Title: Rat L6 myotubes after seven days of differentiation compared with undifferentiated myoblasts: membrane-enriched proteome (1 to 263 of 3164)

L6 rat myoblasts were grown to near confluence and differentiated for seven days in 2% fetal bovine serum into multinucleated myotubes, then compared with undifferentiated myoblasts. The material analysed was the sodium carbonate-insoluble pellet after ultracentrifugation, which enriches for membrane proteins. Soluble proteins that appear here are those retained in that pellet.

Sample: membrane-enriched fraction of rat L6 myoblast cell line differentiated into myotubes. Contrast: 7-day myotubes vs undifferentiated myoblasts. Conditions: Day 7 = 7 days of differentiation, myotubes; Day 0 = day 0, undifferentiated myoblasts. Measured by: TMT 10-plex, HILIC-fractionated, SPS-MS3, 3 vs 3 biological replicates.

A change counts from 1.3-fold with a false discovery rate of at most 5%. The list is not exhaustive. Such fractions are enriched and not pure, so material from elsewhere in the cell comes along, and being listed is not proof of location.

Of 6207 proteins tested, 1601 were higher and 1563 lower in “Day 7” than in “Day 0”.

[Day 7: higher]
symbol	description	fold	same_direction_in	q
Mb	Myoglobin	27-fold	2/2	6e-05
Ckm	Isoform of P00564, Creatine kinase M-type	24-fold	3/3	9e-06
Casq1	Calsequestrin-1	21-fold	3/3	5e-05
Osbpl2	Oxysterol-binding protein	18-fold	2/2	0.004
Cst7	Cystatin F (Leukocystatin) (Predicted), isoform CRA_b	18-fold	2/2	5e-05
D3Z874	Uncharacterized protein	17-fold	3/3	2e-05
Cyp4f4	Cytochrome P450 4F4	15-fold	2/2	0.003
Myom1	Protein Myom1	14-fold	3/3	1e-05
Ttn	Titin	13-fold	3/3	1e-05
Vamp1	Vesicle-associated membrane protein 1	13-fold	3/3	0.001
Myh3	Isoform of P12847, Myosin-3	12-fold	3/3	6e-06
Cacng1	Isoform of P97707, Voltage-dependent calcium channel gamma subunit	12-fold	3/3	0.0004
Smyd1	Protein Smyd1	11-fold	3/3	4e-05
Myl11	Myosin regulatory light chain 11	9.9-fold	3/3	6e-06
Myom2	Myomesin 2	9.4-fold	3/3	5e-05
Hrc	Histidine rich calcium binding protein, isoform CRA_b	9.1-fold	3/3	1e-05
Slc25a37	Mitoferrin-1	9.1-fold	3/3	0.01
Tmem38b	Trimeric intracellular cation channel type B	8.3-fold	3/3	1e-05
Ca3	Carbonic anhydrase 3	8.2-fold	3/3	4e-05
Eno3	Beta-enolase	8-fold	3/3	6e-06
Fgf13	Isoform of Q9ERW3, Fibroblast growth factor	7.9-fold	3/3	3e-05
Naca	Protein Naca	7.9-fold	3/3	1e-05
Ldb3	Protein Ldb3	7.8-fold	3/3	2e-05
Gyg1	Glycogenin-1	7.3-fold	3/3	2e-05
Smpx	Small muscular protein	7.1-fold	3/3	3e-05
Flvcr2	Isoform of P60815, Feline leukemia virus subgroup C receptor-related protein 2	7-fold	3/3	7e-05
Prkab2	Isoform of Q9QZH4, 5'-AMP-activated protein kinase subunit beta-2	6.9-fold	3/3	2e-05
Lsmem1	Protein Lsmem1	6.8-fold	3/3	5e-05
RGD1562165	Protein RGD1562165	6.5-fold	2/2	0.0005
Tm7sf2	Protein Tm7sf2	6.5-fold	3/3	2e-05
Jsrp1	Protein Jsrp1	6.3-fold	3/3	2e-05
Sts	Isoform of P15589, Steroid sulfatase	6.3-fold	3/3	2e-05
Tnnt3	Isoform of P09739, Troponin T, fast skeletal muscle	6.2-fold	3/3	5e-05
Cacnb1	Isoform of P54283, Voltage-dependent L-type calcium channel subunit beta-1	6.2-fold	3/3	2e-05
Art1	NAD(P)(+)--arginine ADP-ribosyltransferase	6.1-fold	3/3	0.0005
Tmem38a	Isoform of A6ZIQ8, Transmembrane protein 38a (Predicted), isoform CRA_b	5.9-fold	3/3	0.0001
Clu	Isoform of P05371, Clusterin	5.9-fold	3/3	1e-05
LOC691960	Isoform of Q62773, Sodium/nucleoside cotransporter	5.8-fold	2/2	0.0008
Ampd1	AMP deaminase 1	5.8-fold	3/3	8e-05
Myl4	Myosin light chain 4	5.6-fold	3/3	0.0001
Sod2	Superoxide dismutase [Mn], mitochondrial	5.6-fold	3/3	9e-06
Cobl	Isoform of D3ZUI5, Protein cordon-bleu	5.6-fold	3/3	3e-05
Mybph	Isoform of O88599, Myosin binding protein H	5.6-fold	3/3	2e-05
Tm6sf1	Protein Tm6sf1	5.6-fold	3/3	0.003
Dmd	Dystrophin	5.6-fold	3/3	8e-05
Unc45b	Protein Unc45b	5.5-fold	3/3	2e-05
Bin1	Isoform of O08839, Myc box-dependent-interacting protein 1	5.5-fold	3/3	2e-05
Bdh2	Isoform of D4A1J4, 3-hydroxybutyrate dehydrogenase type 2	5.4-fold	3/3	2e-05
Cdnf	Cerebral dopamine neurotrophic factor	5.3-fold	2/2	0.001
Slc25a29	Mitochondrial basic amino acids transporter	5.2-fold	3/3	1e-05
Cap2	Adenylyl cyclase-associated protein 2	5.2-fold	3/3	1e-05
Mybpc1	Isoform of Q63518, Myosin-binding protein C, slow-type	5.2-fold	3/3	3e-05
Klhl41	Kelch-like protein 41	5.2-fold	3/3	1e-05
Eno2	Gamma-enolase	5.1-fold	3/3	2e-05
Dync1i1	Isoform of Q63100, Cytoplasmic dynein 1 intermediate chain 1	5.1-fold	2/2	0.02
Fhl1	Isoform of Q9WUH4, Four and a half LIM domains 1	5-fold	3/3	9e-06
Hspb2	Heat shock protein beta-2	5-fold	3/3	0.005
Trim72	Tripartite motif-containing protein 72	4.9-fold	3/3	0.0004
Pik3ip1	Isoform of Q56A20, Phosphoinositide-3-kinase-interacting protein 1	4.9-fold	3/3	2e-05
Hfe2	Isoform of Q8N7M5, Hemochromatosis type 2 (Juvenile) (Human homolog)	4.8-fold	3/3	0.009
Mpi	Mannose-6-phosphate isomerase	4.8-fold	3/3	0.0002
Uap1l1	Protein Uap1l1	4.7-fold	3/3	2e-05
Gpnmb	Transmembrane glycoprotein NMB	4.5-fold	3/3	2e-05
Pacsin3	Protein Pacsin3	4.5-fold	3/3	9e-06
Myl6b	Isoform of M0RDP3, Protein Myl6b	4.5-fold	3/3	8e-05
Tmem182	Protein Tmem182	4.5-fold	3/3	1e-05
Myoz2	Myozenin 2 (Predicted), isoform CRA_a	4.4-fold	3/3	0.0008
Myh1	Isoform of Q29RW1, Protein Myh1	4.4-fold	3/3	9e-06
Nexn	Isoform of Q9Z2J4, Nexilin	4.4-fold	3/3	0.0003
C1qtnf5	Complement C1q tumor necrosis factor-related protein 5	4.3-fold	3/3	0.0002
Pdxp	Chronophin	4.3-fold	2/2	0.0003
Chrna1	Acetylcholine receptor subunit alpha	4.3-fold	3/3	0.0001
Cacna1s	Isoform of Q02485, Voltage-dependent L-type calcium channel subunit alpha-1S	4.3-fold	3/3	1e-05
Atp2a1	Sarcoplasmic/endoplasmic reticulum calcium ATPase 1	4.3-fold	3/3	2e-05
Obscn	Isoform of A0A0G2K8N1, Protein Obscn	4.2-fold	3/3	2e-05
Gprc5c	G-protein coupled receptor family C group 5 member C	4.2-fold	3/3	1e-05
Hsd17b8	Isoform of Q6MGB5, Estradiol 17-beta-dehydrogenase 8	4.2-fold	3/3	4e-05
Lum	Lumican	4-fold	3/3	9e-05
Trim55	Tripartite motif-containing protein 55	4-fold	3/3	5e-05
Cfl2	Cofilin 2, muscle (Predicted), isoform CRA_b	4-fold	3/3	2e-05
Reep1	Receptor expression-enhancing protein	3.9-fold	3/3	0.0003
Dclk1	Isoform of O08875, Serine/threonine-protein kinase DCLK1	3.9-fold	3/3	7e-05
RGD1565368	Glyceraldehyde-3-phosphate dehydrogenase	3.9-fold	3/3	9e-06
Setd7	Histone-lysine N-methyltransferase SETD7	3.9-fold	3/3	4e-05
Calcoco1	Isoform of Q66HR5, Calcium-binding and coiled-coil domain-containing protein 1	3.9-fold	3/3	4e-05
RGD1562758	Glyceraldehyde-3-phosphate dehydrogenase	3.8-fold	3/3	1e-05
Neb	Protein Neb	3.8-fold	3/3	0.001
Tpi1	Triosephosphate isomerase	3.8-fold	3/3	1e-05
Hsd11b1	11-beta-hydroxysteroid dehydrogenase 1	3.8-fold	3/3	3e-05
Dtna	Dystrobrevin	3.8-fold	3/3	3e-05
Ak3	Isoform of P29411, GTP:AMP phosphotransferase AK3, mitochondrial	3.7-fold	3/3	2e-05
Rtn2	Reticulon-2	3.7-fold	3/3	1e-05
Coq8a	Atypical kinase COQ8A, mitochondrial	3.7-fold	3/3	0.02
Otof	Isoform of Q9ERC5, Otoferlin	3.7-fold	3/3	0.003
Ctsh	Isoform of P00786, Pro-cathepsin H	3.7-fold	3/3	4e-05
Tmem2	Protein Tmem2	3.6-fold	3/3	1e-05
Coasy	Coenzyme A synthase	3.6-fold	3/3	0.0001
Arl2	Isoform of O08697, ADP-ribosylation factor-like 2, isoform CRA_a	3.6-fold	3/3	0.001
Srpx2	Sushi repeat-containing protein SRPX2	3.6-fold	3/3	0.007
LOC134480898	Glyceraldehyde-3-phosphate dehydrogenase	3.6-fold	3/3	3e-05
Gabarapl2	Gamma-aminobutyric acid receptor-associated protein-like 2	3.5-fold	3/3	1e-05
Gstm5	Glutathione S-transferase Mu 5	3.4-fold	3/3	4e-05
Slc2a4	Solute carrier family 2, facilitated glucose transporter member 4	3.4-fold	3/3	7e-05
Csrp3	Isoform of P50463, Cysteine and glycine-rich protein 3	3.4-fold	3/3	0.004
Ryr1	Ryanodine receptor 1	3.4-fold	3/3	1e-05
Chrnd	Acetylcholine receptor subunit delta	3.4-fold	3/3	8e-05
Hagh	Isoform of O35952, Hydroxyacyl glutathione hydrolase	3.4-fold	3/3	0.0004
Gbe1	Protein Gbe1	3.4-fold	3/3	4e-05
Tnni2	Isoform of P27768, Troponin I, fast skeletal muscle	3.4-fold	3/3	0.0001
Fyco1	FYVE and coiled-coil domain containing 1 (Predicted)	3.4-fold	3/3	3e-05
LOC291543	Protein LOC291543	3.3-fold	2/2	0.002
Cpq	Carboxypeptidase Q	3.3-fold	3/3	1e-05
Folr1	Folate receptor 1 (Adult), isoform CRA_b	3.3-fold	3/3	9e-05
Casq2	Isoform of P51868, Calsequestrin	3.3-fold	3/3	5e-05
LOC100361913	Protein LOC100361913	3.2-fold	3/3	3e-05
Ehbp1l1	Protein Ehbp1l1	3.2-fold	3/3	2e-05
Pbxip1	Pre-B-cell leukemia transcription factor-interacting protein 1	3.2-fold	3/3	2e-05
Mvp	Major vault protein	3.2-fold	3/3	1e-05
Slc4a3	Isoform of P23348, Anion exchange protein	3.2-fold	2/2	0.001
Srgap3	Protein Srgap3	3.2-fold	3/3	0.001
Ak1	Adenylate kinase isoenzyme 1	3.2-fold	3/3	2e-05
Dpp7	Dipeptidyl peptidase 2	3.2-fold	3/3	3e-05
Camk2a	Calcium/calmodulin-dependent protein kinase type II subunit alpha	3.2-fold	3/3	0.0001
Hmgn3	Isoform of Q66H40, High mobility group nucleosome-binding domain-containing protein 3	3.1-fold	2/2	0.005
Gpi	Glucose-6-phosphate isomerase	3.1-fold	3/3	1e-05
Dnajb5	Protein Dnajb5	3.1-fold	3/3	5e-05
Renbp	N-acylglucosamine 2-epimerase	3.1-fold	3/3	0.0002
Cavin4	Caveolae-associated protein 4	3.1-fold	3/3	9e-05
Inpp4a	Isoform of Q62784, Type I inositol 3,4-bisphosphate 4-phosphatase	3.1-fold	3/3	8e-05
Agl	Amylo-1, 6-glucosidase, 4-alpha-glucanotransferase (Glycogen debranching enzyme, glycogen storage disease type III) (Predicted), isoform CRA_a	3.1-fold	3/3	2e-05
Bnip3	BCL2/adenovirus E1B 19 kDa-interacting protein 3	3.1-fold	3/3	5e-05

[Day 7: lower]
gene	protein	fold	same_direction_in	q
Npr3	Atrial natriuretic peptide receptor 3	23-fold	3/3	1e-05
Alcam	CD166 antigen	7.9-fold	3/3	9e-06
Adam12	Protein Adam12	7.6-fold	3/3	9e-06
Lrrc15	Isoform of P23385, Leucine-rich repeat-containing protein 15	7.4-fold	3/3	1e-05
Dpep2	Dipeptidase 2	6.9-fold	3/3	9e-06
Sepn1	Protein Sepn1	6.9-fold	3/3	1e-05
Cadm4	Cell adhesion molecule 4	6.6-fold	3/3	9e-06
Cd48	CD48 antigen	6.4-fold	3/3	2e-05
St3gal5	Lactosylceramide alpha-2,3-sialyltransferase	6.4-fold	3/3	1e-05
Fxyd5	FXYD domain-containing ion transport regulator 5	6.1-fold	3/3	0.005
Ggta1	N-acetyllactosaminide alpha-1,3-galactosyltransferase	6-fold	2/2	0.003
Dhrs9	Dehydrogenase/reductase SDR family member 9	5.9-fold	3/3	2e-05
Kif23	Isoform of D4AAG4, Kinesin-like protein	5.6-fold	3/3	9e-06
Ptgfrn	Isoform of Q62786, Prostaglandin F2 receptor negative regulator	5.6-fold	3/3	2e-05
Reck	Protein Reck	5.1-fold	3/3	4e-05
Chsy1	Carbohydrate (Chondroitin) synthase 1 (Predicted)	5.1-fold	3/3	1e-05
Wbscr17	Protein Wbscr17	5.1-fold	3/3	1e-05
Rab3d	GTP-binding protein Rab-3D	5-fold	2/2	0.0007
Gask1b	Golgi-associated kinase 1B	5-fold	3/3	2e-05
Mrc2	Isoform of Q4TU93, C-type mannose receptor 2	4.9-fold	3/3	1e-05
Ece1	Endothelin-converting enzyme 1	4.9-fold	3/3	2e-05
Sdc1	Syndecan-1	4.8-fold	3/3	1e-05
C3	Isoform of P01026, Complement C3	4.8-fold	3/3	0.0001
Tenm2	Teneurin-2	4.8-fold	3/3	0.0001
Cd109	Protein Cd109	4.8-fold	3/3	2e-05
Slc7a11	Protein Slc7a11	4.8-fold	3/3	1e-05
Plaur	Isoform of P49616, Urokinase plasminogen activator surface receptor	4.8-fold	3/3	1e-05
LOC100361830	Translocating chain-associated membrane protein	4.6-fold	3/3	1e-05
Fam3c	Isoform of Q810F4, Protein FAM3C	4.6-fold	3/3	3e-05
P4ha3	Isoform of Q6W3E9, Prolyl 4-hydroxylase subunit alpha-3	4.6-fold	3/3	1e-05
Gpc6	Protein Gpc6	4.5-fold	3/3	1e-05
Casc4	Protein Casc4	4.4-fold	3/3	2e-05
Zdhhc13	Palmitoyltransferase	4.4-fold	3/3	1e-05
Ppapdc1b	Protein Ppapdc1b	4.4-fold	3/3	0.005
Lamtor5	Hepatitis B virus x interacting protein (Predicted), isoform CRA_a	4.4-fold	3/3	3e-05
Col1a1	Collagen alpha-1(I) chain	4.4-fold	3/3	9e-06
Atp10a	Phospholipid-transporting ATPase	4.3-fold	2/2	0.0004
Fads1	Acyl-CoA (8-3)-desaturase	4.2-fold	3/3	5e-05
Tenm3	Protein Tenm3	4.1-fold	3/3	1e-05
Slc38a10	Solute carrier family 38 member 10	4.1-fold	3/3	1e-05
Lrrc8e	Volume-regulated anion channel subunit LRRC8E	4.1-fold	3/3	2e-05
Plau	Urokinase-type plasminogen activator	4.1-fold	3/3	2e-05
Adpgk	ADP-dependent glucokinase, isoform CRA_a	4.1-fold	3/3	3e-05
Arl6ip1	ADP-ribosylation factor-like 6 interacting protein 1	4.1-fold	3/3	2e-05
Rrbp1	Protein Rrbp1	4-fold	3/3	9e-06
Racgap1	Protein Racgap1	4-fold	3/3	0.0001
Fam177a1	Protein Fam177a1	4-fold	3/3	4e-05
RGD1560455	Protein RGD1560455	3.8-fold	3/3	6e-05
Cadm1	Cell adhesion molecule 1	3.8-fold	3/3	9e-06
Epha2	Eph receptor A2 (Predicted)	3.8-fold	3/3	1e-05
Cd82	CD82 antigen	3.8-fold	3/3	1e-05
Itga11	Protein Itga11	3.8-fold	3/3	1e-05
Smo	Protein smoothened	3.8-fold	3/3	0.0001
Aqp1	Aquaporin-1	3.8-fold	3/3	0.0001
Man2a1	Alpha-mannosidase 2	3.8-fold	3/3	4e-05
Spry4	Protein Spry4	3.7-fold	3/3	8e-05
Col3a1	Collagen alpha-1(III) chain	3.7-fold	3/3	1e-05
Fzd1	Isoform of Q08463, Frizzled homolog 1 (Drosophila)	3.7-fold	3/3	6e-05
Col5a1	Isoform of Q9JI03, Collagen alpha-1(V) chain	3.7-fold	3/3	2e-05
Pgrmc1	Membrane-associated progesterone receptor component 1	3.7-fold	3/3	2e-05
Stmn1	Stathmin	3.7-fold	3/3	1e-05
Myof	Isoform of A0A0G2K695, Protein Myof	3.7-fold	3/3	1e-05
Fads2	Acyl-CoA 6-desaturase	3.7-fold	3/3	5e-05
Dhcr24	Delta(24)-sterol reductase	3.7-fold	3/3	2e-05
Cd248	CD248 antigen, endosialin (Predicted)	3.7-fold	3/3	3e-05
Stard3nl	Protein Stard3nl	3.7-fold	3/3	2e-05
Ptk7	Protein Ptk7	3.7-fold	3/3	1e-05
Sv2a	Synaptic vesicle glycoprotein 2A	3.6-fold	3/3	3e-05
Reep4	Receptor expression-enhancing protein 4	3.6-fold	3/3	0.001
B3gnt2	Protein B3gnt2	3.6-fold	2/2	0.0006
Zdhhc21	Palmitoyltransferase	3.6-fold	3/3	5e-05
Glg1	Isoform of Q62638, Golgi apparatus protein 1	3.6-fold	3/3	1e-05
Incenp	Protein Incenp	3.6-fold	3/3	0.0004
Itga1	Integrin alpha-1	3.6-fold	3/3	1e-05
Col11a1	Collagen alpha-1(XI) chain	3.6-fold	3/3	2e-05
Atl3	Isoform of Q0ZHH6, Atlastin-3	3.6-fold	3/3	1e-05
Tpm4	Tropomyosin alpha-4 chain	3.6-fold	3/3	5e-05
Rftn1	Protein Rftn1	3.5-fold	3/3	1e-05
Pla2r1	Mannose receptor, C type 2 (Predicted)	3.5-fold	3/3	0.0002
Chpf2	Protein Chpf2	3.5-fold	3/3	2e-05
Mgat2	Alpha-1,6-mannosyl-glycoprotein 2-beta-N-acetylglucosaminyltransferase	3.5-fold	3/3	1e-05
Cyp2d4	Cytochrome P450 2D4	3.5-fold	3/3	2e-05
Man1a2	alpha-1,2-Mannosidase	3.5-fold	3/3	1e-05
Pcdhgb8	Protein Pcdhgb8	3.5-fold	3/3	3e-05
Avpr1a	Vasopressin V1a receptor	3.5-fold	3/3	0.0001
Ggcx	Isoform of O88496, Gamma-glutamyl carboxylase	3.5-fold	3/3	6e-05
Lox	Protein-lysine 6-oxidase	3.4-fold	3/3	4e-05
Vimp	Isoform of Q8VHV8, Selenoprotein S	3.4-fold	3/3	2e-05
Rbm3	RNA-binding protein 3	3.4-fold	3/3	2e-05
Thbs1	Isoform of A0A0G2JV24, Protein Thbs1	3.4-fold	3/3	3e-05
Lrrc8c	Volume-regulated anion channel subunit LRRC8C	3.4-fold	3/3	1e-05
Galnt10	Polypeptide N-acetylgalactosaminyltransferase 10	3.4-fold	3/3	1e-05
Paqr4	Progestin and adipoQ receptor family member IV	3.4-fold	3/3	3e-05
Acsl5	Isoform of O88813, Long-chain-fatty-acid--CoA ligase 5	3.4-fold	3/3	5e-05
Sema4b	Protein Sema4b	3.4-fold	3/3	0.008
Slc1a5	Isoform of D3ZJ25, Amino acid transporter	3.4-fold	3/3	2e-05
Vldlr	Isoform of P98166, Very low-density lipoprotein receptor	3.3-fold	3/3	5e-05
B4galt1	Isoform of P80225, Beta-1,4-galactosyltransferase 1	3.3-fold	3/3	3e-05
ifitm3	Interferon-induced transmembrane protein 3	3.3-fold	3/3	8e-05
Gas1	Protein Gas1	3.3-fold	2/2	0.002
Col5a2	Protein Col5a2	3.3-fold	3/3	2e-05
Hm13	Histocompatibility 13 (Predicted), isoform CRA_d	3.3-fold	3/3	2e-05
Epb41l4a	Erythrocyte protein band 4.1-like 4a	3.3-fold	3/3	0.0003
Thbs2	Protein Thbs2	3.3-fold	3/3	3e-05
Hmgcr	3-hydroxy-3-methylglutaryl-coenzyme A reductase	3.3-fold	3/3	0.0002
Galnt1	Polypeptide N-acetylgalactosaminyltransferase 1	3.3-fold	3/3	3e-05
Lrig1	Protein Lrig1	3.3-fold	3/3	5e-05
Pcdhgb6	Protein Pcdhgb6	3.3-fold	3/3	8e-05
Akap7	A-kinase anchor protein 7 isoforms delta and gamma	3.3-fold	3/3	3e-05
Qsox2	Sulfhydryl oxidase	3.3-fold	3/3	2e-05
Chst14	Carbohydrate (N-acetylgalactosamine 4-0) sulfotransferase 14	3.2-fold	3/3	8e-05
Pacc1	Proton-activated chloride channel	3.2-fold	3/3	2e-05
Dse	Dermatan sulfate epimerase	3.2-fold	3/3	1e-05
Diaph3	Protein diaphanous homolog 3	3.2-fold	2/2	0.001
Cps1	Carbamoyl-phosphate synthase [ammonia], mitochondrial	3.2-fold	3/3	0.005
Mboat1	Protein Mboat1	3.2-fold	3/3	0.0002
Pag1	Phosphoprotein associated with glycosphingolipid-enriched microdomains 1	3.2-fold	3/3	2e-05
Cnbp	CCHC-type zinc finger nucleic acid binding protein	3.2-fold	3/3	4e-05
Iqgap1	IQ motif containing GTPase activating protein 1 (Predicted), isoform CRA_b	3.2-fold	3/3	1e-05
Sec61a1	Protein transport protein Sec61 subunit alpha isoform 1	3.2-fold	3/3	1e-05
Wisp1	Isoform of Q99PP0, WNT1 inducible signaling pathway protein 1, isoform CRA_c	3.2-fold	3/3	9e-05
Adgrg1	Isoform of Q8K3V3, G-protein-coupled receptor 56	3.2-fold	3/3	0.01
Mical2	[F-actin]-monooxygenase MICAL2	3.2-fold	3/3	1e-05
Mfsd14b	Hippocampus abundant transcript-like protein 1	3.1-fold	3/3	0.0002
Thy1	Thy-1 membrane glycoprotein	3.1-fold	3/3	3e-05
Slc7a6	Y+L amino acid transporter 2	3.1-fold	3/3	6e-05
Slc27a4	Protein Slc27a4	3.1-fold	3/3	2e-05
Notch2	Isoform of Q9QW30, Neurogenic locus notch homolog protein 2	3.1-fold	3/3	3e-05
Chst11	Carbohydrate sulfotransferase 11	3.1-fold	2/2	0.006
Rab23	Protein Rab23	3.1-fold	3/3	3e-05
Tusc3	Protein Tusc3	3.1-fold	3/3	0.0002
Lrrc59	Leucine-rich repeat-containing protein 59	3.1-fold	3/3	1e-05

Myoglobin, creatine kinase M, calsequestrin-1, myomesins, titin, beta-enolase and carbonic anhydrase 3 show some of the largest rises, marking a mature muscle-like state. NPR3 drops most strongly, alongside ALCAM, ADAM12, syndecan-1 and the urokinase receptor. Several glycan-modifying enzymes fall, including ST3GAL5, GGTA1 and CHSY1.